GLYMA_20G095000 Phosphoacetylglucosamine mutase, Glycine max

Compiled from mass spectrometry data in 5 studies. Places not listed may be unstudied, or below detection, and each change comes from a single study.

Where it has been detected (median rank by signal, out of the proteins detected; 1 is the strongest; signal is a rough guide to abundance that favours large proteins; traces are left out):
- seed — no. 1600 of 3500 (1 study)
- radicle — no. 1500 of 3100 (1 study)
- leaf — no. 2400 of 7200 (1 study)
- alternative protein food — no. 2300 of 4300 (1 study)
- root — no. 3300 of 5500 (1 study)